Title: GNB1 (WD_REPEATS_REGION domain-containing protein) in Gallus gallus

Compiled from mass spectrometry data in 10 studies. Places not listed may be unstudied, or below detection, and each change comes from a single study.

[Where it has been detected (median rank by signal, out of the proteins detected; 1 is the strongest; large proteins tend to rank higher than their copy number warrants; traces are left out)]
- brain — no. 53 of 6300 (1 study)
- midbrain — no. 160 of 5800 (1 study)
- bursa of Fabricius (Gallus gallus with Reticuloendotheliosis virus) — no. 700 of 5600 (1 study)
- liver — no. 740 of 5300 (1 study)
- chondrogenic micromass culture — no. 1000 of 5900 (1 study)
- DT40 cells — no. 1100 of 5100 (2 studies, 640 to 1500)
- skeletal muscle — no. 730 of 1000 (1 study)

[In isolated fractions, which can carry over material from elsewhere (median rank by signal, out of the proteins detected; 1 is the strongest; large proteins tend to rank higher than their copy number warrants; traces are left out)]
- pectoralis major muscle, sarcoplasmic reticulum — no. 75 of 1700 (1 study)

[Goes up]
- chondrogenic micromass cultures from chicken embryonic limb bud chondroprogenitor cells | day 15 vs day 1 of chondrogenic culture | 2.2× (n=3)
- chondrogenic micromass cultures from chicken embryonic limb bud chondroprogenitor cells | day 6 vs day 1 of chondrogenic culture | 2.1× (n=3)

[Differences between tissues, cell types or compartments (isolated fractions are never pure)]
- Gallus gallus embryo cells | migrasomes (collagen) vs cell body | 3.7× higher (n=3)
- Gallus gallus embryo cells | migrasomes (trypsin) vs cell body | 2.9× higher (n=2)